## gyf-1 (GYF domain-containing protein gyf-1) in Caenorhabditis elegans

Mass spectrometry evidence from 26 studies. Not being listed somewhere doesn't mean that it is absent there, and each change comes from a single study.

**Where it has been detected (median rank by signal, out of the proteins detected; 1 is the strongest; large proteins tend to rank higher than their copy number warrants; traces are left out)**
- gonad	rank 300 of 2500 (1 study)
- young adult	rank 440 of 5200 (2 studies, 250 to 630)
- whole animal	rank 500 of 4700 (4 studies, 270 to 800)
- embryo	rank 490 of 1900 (1 study)
- whole organism	rank 810 of 3800 (7 studies, 330 to 1300)
- whole body	rank 950 of 5100 (7 studies, 560 to 2100)
- adult worm	rank 620 of 2100 (1 study)
- larva	rank 810 of 3300 (1 study)
- L4 larva	rank 960 of 3800 (2 studies, 930 to 980)
- dauer larva	rank 950 of 3100 (1 study)
- intestine	rank 880 of 2100 (1 study)
- whole worm	rank 970 of 1400 (1 study)

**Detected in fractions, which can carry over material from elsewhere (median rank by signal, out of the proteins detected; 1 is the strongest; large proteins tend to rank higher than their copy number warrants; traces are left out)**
- L4 larva, mitochondria	rank 1500 of 5900 (1 study)

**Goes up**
- soluble fraction of lysate from non-synchronized hsp-17 deletion Caenorhabditis elegans heated at 37 °C; added Sip1 vs no added chaperone: 2.1x (n=4)
- whole adult C. elegans worms; day 5 vs day 1 of adulthood, wild type: 2.3x (n=4)

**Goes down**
- single whole adult Caenorhabditis elegans worms; adult day 5 vs adult day 1: 1.6x (n=11)
- insoluble fraction of lysate from non-synchronized hsp-17 deletion Caenorhabditis elegans heated at 37 °C; added Hsp16.2 vs no added chaperone: quantified only in lysate alone (n=4)
- insoluble fraction of lysate from non-synchronized hsp-17 deletion Caenorhabditis elegans heated at 37 °C; added Sip1 vs no added chaperone: quantified only in lysate alone (n=4)
- whole adult Caenorhabditis elegans worms fed E. coli HT115; adult day 12 vs adult day 2, both control RNAi: 1.7x (n=5)

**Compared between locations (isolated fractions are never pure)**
- Caenorhabditis elegans; gonad vs intestine, single-worm tissue: 4.2x higher (n=6)
- Caenorhabditis elegans; gonad vs intestine, tissue pooled from five worms: 1.8x higher (n=4)
- Caenorhabditis elegans; gonad vs intestine: 7.6x higher (n=3)